Homo sapiens COX15 (Heme A synthase COX15) [Q7KZN9] (entries 1 to 214 of 428)

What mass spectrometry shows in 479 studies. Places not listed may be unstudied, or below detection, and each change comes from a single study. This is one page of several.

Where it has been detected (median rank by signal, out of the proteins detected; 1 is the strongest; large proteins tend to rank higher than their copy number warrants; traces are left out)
  bile duct — rank 1000 of 4600 (1 study)
  293T cells — rank 1800 of 7600 (1 study)
  293T cells (Homo sapiens with Severe acute respiratory syndrome coronavirus 2) — rank 1800 of 7600 (1 study)
  KM12SM cells — rank 1800 of 6700 (1 study)
  OV231 cells — rank 1900 of 7200 (1 study)
  N/TERT-1 keratinocytes — rank 1900 of 6900 (1 study)
  skin organoid epidermis — rank 2000 of 7100 (1 study)
  BT12 cells — rank 1200 of 2400 (1 study)
  CD4+ T cells — rank 2100 of 7700 (1 study)
  BE(2)-C cells — rank 2200 of 7400 (1 study)
  DLD-1 cells — rank 2400 of 8900 (3 studies, 1500 to 3600)
  NCI-H1975 cells — rank 2300 of 7900 (1 study)
  Huh7 cells (Homo sapiens with Severe acute respiratory syndrome coronavirus 2) — rank 2200 of 7600 (1 study)
  HEK293T cells (Homo sapiens with Severe acute respiratory syndrome coronavirus 2) — rank 1900 of 5200 (1 study)
  ovarian clear cell carcinoma cells — rank 2100 of 6100 (1 study)
  KM12 cells — rank 2200 of 6700 (1 study)
  CD4+ CAR-T cells — rank 1900 of 5100 (1 study)
  cultured cancer cells — rank 2500 of 8300 (1 study)
  T47D cells — rank 2000 of 5600 (5 studies, 1600 to 2300)
  OVSAHO cells — rank 2000 of 5000 (1 study)
  LM3 cells — rank 2100 of 5300 (1 study)
  A673 cells — rank 2300 of 6300 (1 study)
  retinal pigment epithelium — rank 2400 of 7100 (1 study)
  bladder cancer cell lines — rank 2000 of 4900 (1 study)
  U1 cells (Homo sapiens with Human immunodeficiency virus 1) — rank 2300 of 6400 (1 study)
  adrenal medulla — rank 1500 of 2400 (1 study)
  myocardium — rank 2300 of 6000 (1 study)
  differentiated neural progenitor cells — rank 2300 of 5900 (1 study)
  craniopharyngioma — rank 2200 of 5300 (1 study)
  T-REx-293 cells — rank 2500 of 7100 (2 studies, 2300 to 2800)
  HAP1 cells — rank 2500 of 7100 (8 studies, middle half 2200 to 2800)
  HEK293 Flp-In cells — rank 2800 of 8400 (1 study)
  OV81.2 cells — rank 2600 of 7200 (1 study)
  heart — rank 2000 of 4200 (1 study)
  LGG275 astrocytoma cells — rank 2300 of 5300 (1 study)
  HEK293 cells — rank 2600 of 6800 (33 studies, middle half 2200 to 3500)
  HEL cells — rank 2300 of 5500 (1 study)
  proximal tubular epithelial cells — rank 2500 of 6400 (1 study)
  LS174T cells — rank 2500 of 6000 (1 study)
  KYSE-270 cells — rank 2900 of 8300 (1 study)
  prostate cancer cells — rank 2900 of 8400 (2 studies, 2200 to 3700)
  LS1034 cells — rank 2900 of 7900 (1 study)
  jejunal enteroids — rank 2700 of 6700 (1 study)
  LPS141 cells — rank 2600 of 6600 (1 study)
  cardiac organoids — rank 2600 of 6600 (1 study)
  prostate tumor orthograft (Homo sapiens with Mus musculus) — rank 1800 of 3000 (1 study)
  heart left ventricle — rank 2700 of 6800 (2 studies, 2400 to 3100)
  RH36 cells — rank 2200 of 4300 (1 study)
  NBL-S cells — rank 2100 of 3900 (1 study)
  22Rv1 cells — rank 2700 of 6300 (4 studies, 1800 to 3600)
  C-28/I2 cells — rank 2100 of 3800 (1 study)
  paraganglioma — rank 2000 of 3500 (1 study)
  A431 cells — rank 3000 of 7900 (3 studies, 2100 to 5000)
  OVCAR-3 cells — rank 3200 of 8700 (2 studies, 2400 to 3900)
  HT-1080 cells — rank 3100 of 8200 (3 studies, 2800 to 4700)
  rectal cancer — rank 2200 of 4000 (1 study)
  RD cells — rank 3000 of 7700 (2 studies, 2600 to 3500)
  A549-ACE2 cells — rank 2600 of 5700 (3 studies, 2000 to 3000)
  H1299 cells — rank 3000 of 7500 (2 studies, 2700 to 3200)
  Flp-In T-REx 293 cells — rank 3100 of 8300 (1 study)
  KM12C cells — rank 2800 of 6800 (1 study)
  intestinal epithelial cell monolayers — rank 2600 of 5500 (1 study)
  MUTZ-3 cells — rank 2200 of 4200 (1 study)
  T24 cells — rank 3100 of 7700 (2 studies, 2300 to 3900)
  HEK293T cells — rank 2800 of 6400 (23 studies, middle half 2500 to 3500)
  A549-ACE2 cells (Homo sapiens with Severe acute respiratory syndrome coronavirus 2) — rank 2600 of 5700 (3 studies, 2400 to 3300)
  enteroids — rank 2800 of 6300 (1 study)
  SK-BR-3 cells — rank 2600 of 5600 (1 study)
  hepatocytes — rank 2500 of 5100 (3 studies, 2100 to 3400)
  TT cells — rank 3200 of 8100 (1 study)
  Caco-2 cells — rank 2700 of 5900 (2 studies, 2600 to 2800)
  D283 Med cells — rank 3500 of 9600 (1 study)
  interventricular septum — rank 2600 of 5400 (1 study)
  CaOV3 cells — rank 2500 of 5000 (1 study)
  Merkel cell carcinoma xenograft tumor (Homo sapiens with Mus musculus) — rank 3700 of 11000 (1 study)
  Kasumi-1 cells — rank 2700 of 5900 (1 study)
  colon organoids — rank 3100 of 7500 (1 study)
  HPAF-II cells — rank 2500 of 4900 (1 study)
  A549 cells (Homo sapiens with Influenza B virus) — rank 2600 of 5300 (1 study)
  MV4-11 cells — rank 2900 of 6700 (4 studies, 2700 to 3300)
  PEO1 cells — rank 2900 of 6300 (1 study)
  A549 cells — rank 3100 of 7200 (17 studies, middle half 2800 to 4200)
  OE33 cells — rank 2700 of 5500 (1 study)
  left ventricle — rank 2900 of 6200 (3 studies, 2000 to 3700)
  HSMM-C3 cells — rank 2400 of 4100 (1 study)
  A375R cells — rank 2800 of 5600 (1 study)
  HCT116 cells — rank 2800 of 5900 (22 studies, middle half 2000 to 3300)
  Caco-2 cells (Homo sapiens with Severe acute respiratory syndrome coronavirus 2) — rank 2800 of 5900 (2 studies, 2700 to 3000)
  A549 cells (Homo sapiens with Human adenovirus C serotype 5) — rank 2800 of 5600 (1 study)
  iPSC-derived cardioids — rank 2500 of 4600 (1 study)
  SNU-423 cells — rank 3000 of 6600 (1 study)
  prostate cancer organoids — rank 3100 of 7100 (1 study)
  Huh7 cells — rank 3200 of 7300 (8 studies, middle half 2100 to 4000)
  HaCaT cells — rank 3600 of 9000 (2 studies, 3200 to 3900)
  OCI-AML3 cells — rank 2700 of 5100 (2 studies, 1700 to 3700)
  Hs 578T cells — rank 2900 of 5800 (1 study)
  cortical organoids — rank 2700 of 4800 (3 studies, 2100 to 4200)
  HEK293A cells — rank 2500 of 4400 (1 study)
  HT-29 cells — rank 3500 of 8300 (4 studies, 1400 to 4800)
  Jurkat cells — rank 3200 of 6800 (7 studies, 2400 to 5400)
  DAOY cells — rank 3200 of 7000 (1 study)
  ML-2 cells — rank 2900 of 5800 (1 study)
  NCI-H2030 cells — rank 3100 of 6200 (1 study)
  HMC3 cells — rank 3500 of 8100 (2 studies, 3200 to 3700)
  A549 cells (Homo sapiens with Simian adenovirus Y25 with Severe acute respiratory syndrome coronavirus 2) — rank 3100 of 6400 (1 study)
  Huh7 xenograft tumor (Homo sapiens with Mus musculus) — rank 2600 of 4400 (1 study)
  AML cells — rank 3000 of 5800 (2 studies, 2800 to 3200)
  frontal cortex — rank 2500 of 4100 (1 study)
  BLM cells — rank 3500 of 7700 (1 study)
  Panc-1 cells — rank 3200 of 6600 (5 studies, 2500 to 3800)
  HepAD38 cells — rank 2600 of 4400 (1 study)
  pleura — rank 3000 of 5500 (1 study)
  NIH:OVCAR-3 cells — rank 2800 of 4900 (1 study)
  MOLM-13 cells — rank 3500 of 7600 (2 studies, 3100 to 3900)
  liver — rank 2900 of 5200 (6 studies, 1100 to 4100)
  MIA PaCa-2 cells — rank 3100 of 6100 (8 studies, middle half 2200 to 3200)
  Hep3B2.1-7 cells — rank 3300 of 6600 (1 study)
  astrocytes — rank 3000 of 5600 (1 study)
  NB1 cells — rank 3700 of 8300 (2 studies, 3400 to 3900)
  MDA-MB-231 cells — rank 3300 of 6800 (8 studies, middle half 3000 to 3600)
  colorectal cancer organoids — rank 3200 of 6200 (1 study)
  astrocytes (Homo sapiens with Severe acute respiratory syndrome coronavirus 2) — rank 3000 of 5600 (1 study)
  DU145 cells — rank 3200 of 6200 (2 studies, 2800 to 3600)
  embryoid bodies — rank 4000 of 9500 (1 study)
  ChiPS4 cells — rank 2500 of 3900 (1 study)
  pluripotent stem cells — rank 3100 of 5600 (1 study)
  astrocytes (Homo sapiens with Human immunodeficiency virus 1 with Severe acute respiratory syndrome coronavirus 2) — rank 3100 of 5600 (1 study)
  U-937 cells — rank 3300 of 6400 (3 studies, 2900 to 3800)
  gastric cancer cell lines — rank 3500 of 7500 (1 study)
  colon goblet cells — rank 3400 of 6800 (1 study)
  breast tumor — rank 3400 of 6700 (1 study)
  A549 cells (Homo sapiens with Influenza A virus) — rank 3800 of 8600 (3 studies, 3400 to 4200)
  Huh7 cells (Homo sapiens with SARS coronavirus) — rank 3300 of 6500 (1 study)
  liver metastasis — rank 3500 of 7000 (1 study)
  prefrontal cortex — rank 3800 of 8500 (1 study)
  NALM-6 cells — rank 3800 of 8100 (1 study)
  SW480 cells — rank 3700 of 7900 (5 studies, 2600 to 4600)
  GP2d cells — rank 3300 of 6200 (1 study)
  LS180 cells — rank 4400 of 11000 (1 study)
  brain — rank 3100 of 5500 (2 studies, 2300 to 3900)
  ME-1 cells — rank 3200 of 5800 (1 study)
  MOLT-4 cells — rank 3300 of 6100 (1 study)
  adrenal gland — rank 3300 of 6300 (1 study)
  H441 cells — rank 3700 of 7600 (3 studies, 1700 to 3800)
  Capan-2 cells — rank 3000 of 4900 (1 study)
  RS4;11 cells — rank 3200 of 5800 (1 study)
  IMR-90 cells — rank 3700 of 7500 (1 study)
  SKM-1 cells — rank 3300 of 6000 (1 study)
  A2780 cells — rank 3600 of 7300 (3 studies, 3000 to 4400)
  osteosarcoma cells — rank 3600 of 7100 (1 study)
  SK-MEL-147 cells — rank 3800 of 8000 (1 study)
  leukemic stem/progenitor cells — rank 3800 of 7800 (1 study)
  U2OS cells — rank 3500 of 6400 (9 studies, middle half 2900 to 4300)
  SU.86.86 cells — rank 3900 of 7900 (1 study)
  OCI-AML2 cells — rank 3400 of 6100 (1 study)
  intestinal organoid monolayers (Homo sapiens with microbial community) — rank 3500 of 6300 (1 study)
  EOL-1 cells — rank 3300 of 5900 (1 study)
  PC-3 cells — rank 3600 of 6900 (5 studies, 300 to 4500)
  CD8+ CAR-T cells — rank 3500 of 6400 (1 study)
  Panc 10.05 cells — rank 3200 of 5500 (1 study)
  colorectal tumor — rank 4400 of 10000 (1 study)
  SNU-C5 cells (Homo sapiens with Escherichia coli) — rank 4200 of 9100 (1 study)
  peripheral blood leukemia cells — rank 3300 of 5600 (3 studies, 3200 to 3600)
  SET-2 cells — rank 3400 of 5900 (1 study)
  iPSC-derived macrophages — rank 4200 of 9100 (1 study)
  kidney cortex — rank 3500 of 6200 (1 study)
  A549-ACE2 cells (Homo sapiens with Severe acute respiratory syndrome-related coronavirus) — rank 3300 of 5700 (1 study)
  SD-1 cells — rank 3400 of 5700 (1 study)
  mobilized peripheral blood CD34+ cells — rank 4000 of 8300 (1 study)
  MCF10A cells — rank 3700 of 6800 (4 studies, 2600 to 3700)
  HCT-15 cells — rank 3300 of 5400 (1 study)
  melanoma — rank 3800 of 7300 (1 study)
  iPSC-derived microglia — rank 3200 of 5000 (2 studies, 1800 to 4500)
  MCF7 cells — rank 3900 of 7500 (10 studies, middle half 3000 to 4200)
  lung adenocarcinoma cells — rank 3800 of 7100 (2 studies, 3600 to 3900)
  Calu-3 cells — rank 3900 of 7400 (2 studies, 2500 to 5200)
  PL-21 cells — rank 3400 of 5700 (1 study)
  SNU-C5 cells — rank 4000 of 8000 (1 study)
  A375 cells — rank 3500 of 6100 (9 studies, middle half 2900 to 3900)
  Huh7 cells (Homo sapiens with MERS coronavirus) — rank 3700 of 6900 (1 study)
  iPSC-derived myoblasts — rank 3400 of 5700 (1 study)
  MFM223 and MDA-MB-231 cells — rank 3800 of 6900 (1 study)
  fibroblasts — rank 4000 of 7600 (1 study)
  NB4 cells — rank 3500 of 6000 (1 study)
  BT-474 cells — rank 4000 of 7700 (2 studies, 3700 to 4300)
  peripheral blood AML blasts — rank 3400 of 5500 (1 study)
  RPE1 cells — rank 3200 of 5100 (2 studies, 3000 to 3500)
  Mono-Mac-6 cells — rank 3500 of 6000 (1 study)
  white matter — rank 3800 of 6900 (1 study)
  skin tumor — rank 3700 of 6500 (1 study)
  transplanted colon organoids — rank 3700 of 6700 (1 study)
  RKO cells — rank 3900 of 7300 (1 study)
  K562 cells — rank 3600 of 6200 (14 studies, middle half 2700 to 4000)
  MDA-MB-468 cells — rank 4300 of 8800 (2 studies, 3800 to 4900)
  pericytes — rank 3700 of 6500 (1 study)
  SW1463 cells — rank 4300 of 8600 (1 study)
  BT-549 cells — rank 3900 of 7200 (2 studies, 3400 to 4500)
  hepatic stellate cells — rank 3700 of 6400 (1 study)
  jejunal enterocytes — rank 3600 of 6200 (1 study)
  GAMG cells — rank 3800 of 6600 (1 study)
  SK-N-BE(2)-C cells — rank 3200 of 4700 (1 study)
  MM.1S cells — rank 3900 of 6800 (3 studies, 2800 to 4900)
  SIG-M5 cells — rank 3600 of 5800 (1 study)
  temporal cortex — rank 3400 of 5300 (1 study)
  HMy2.C1R cells — rank 4100 of 7700 (1 study)
  SK-MEL-2 cells — rank 3800 of 6600 (1 study)
  KURAMOCHI cells — rank 3400 of 5100 (1 study)
  HEL92.1.7 cells — rank 3600 of 5800 (1 study)
  BT-20 cells — rank 4200 of 8100 (1 study)
  SH-SY5Y cells — rank 4100 of 7500 (9 studies, middle half 3300 to 4400)
  giant cell tumor of bone cells — rank 4000 of 7000 (1 study)
  HepG2 cells — rank 4200 of 7700 (13 studies, middle half 3200 to 4600)
  TEX cells — rank 3900 of 6800 (1 study)
  GSC456 glioblastoma stem cells — rank 4000 of 7000 (1 study)